# rpl-10a (Large ribosomal subunit protein uL1), Caenorhabditis elegans

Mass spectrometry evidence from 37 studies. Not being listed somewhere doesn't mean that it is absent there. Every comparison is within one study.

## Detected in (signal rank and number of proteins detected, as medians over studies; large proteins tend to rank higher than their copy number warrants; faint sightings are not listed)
• gravid adult — no. 16 of 3400 (1 study)
• gonad — no. 45 of 2500 (1 study)
• adult worm — no. 41 of 2100 (1 study)
• whole organism — no. 65 of 4100 (6 studies, 31 to 160)
• whole body — no. 78 of 4900 (10 studies, middle half 70 to 120)
• whole worm — no. 42 of 1400 (1 study)
• embryo — no. 50 of 1900 (1 study)
• larva — no. 77 of 3300 (1 study)
• L4 larva — no. 92 of 3800 (2 studies, 65 to 120)
• intestine — no. 78 of 2100 (1 study)
• whole animal — no. 190 of 4300 (5 studies, 80 to 250)
• young adult — no. 190 of 3000 (4 studies, 69 to 1300)
• dauer larva — no. 210 of 3100 (1 study)
• germline — no. 110 of 720 (1 study)

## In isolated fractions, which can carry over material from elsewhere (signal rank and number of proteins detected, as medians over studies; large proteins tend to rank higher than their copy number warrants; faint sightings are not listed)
• whole animal, polysomes — no. 17 of 2900 (1 study)
• L4 larva, mitochondria — no. 70 of 5900 (1 study)
• whole animal, insoluble fraction — no. 75 of 3900 (1 study)
• whole-animal lysate, soluble fraction — no. 180 of 4000 (1 study)
• whole-animal lysate, insoluble fraction — no. 230 of 2700 (1 study)
• larva, soluble fraction — no. 130 of 790 (1 study)

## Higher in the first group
• L3 larvae (exiting dauer) vs dauer larvae [whole daf-2(e1370) mutant Caenorhabditis elegans larvae]: 3.5-fold (n=3)
• added Hsp16.2 vs no added chaperone [insoluble fraction of lysate from non-synchronized hsp-17 deletion Caenorhabditis elegans heated at 37 °C]: 2.5-fold (n=4)
• added Sip1 vs no added chaperone [insoluble fraction of lysate from non-synchronized hsp-17 deletion Caenorhabditis elegans heated at 37 °C]: 1.8-fold (n=4)

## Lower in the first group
• adult day 10 vs adult day 1 [single whole adult Caenorhabditis elegans worms]: 3.2-fold (n=10)
• adult day 5 vs adult day 1 [single whole adult Caenorhabditis elegans worms]: 2.9-fold (n=11)
• UV-B (60 mJ/cm2, 6 h) vs mock treatment [whole L1 larvae of Caenorhabditis elegans (wild type N2)]: 1.6-fold (n=5)
• day 5 vs day 1 of adulthood, wild type [whole adult C. elegans worms]: 2.9-fold (n=4)
• day 15 vs day 1 of adulthood, wild type [whole adult C. elegans worms]: 3.8-fold (n=4)
• tif-1A RNAi vs control RNAi at adult day 12 [whole adult Caenorhabditis elegans worms fed E. coli HT115]: 1.6-fold (n=5)
• adult day 12 vs adult day 2, both control RNAi [whole adult Caenorhabditis elegans worms fed E. coli HT115]: 1.9-fold (n=5)

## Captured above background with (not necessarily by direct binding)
• SUT-1::GFP pull-down vs control beads, RNase-treated extract [anti-GFP pull-downs from RNase-treated embryo extracts of C. elegans expressing SUT-1::GFP]: 7.3-fold (n=3)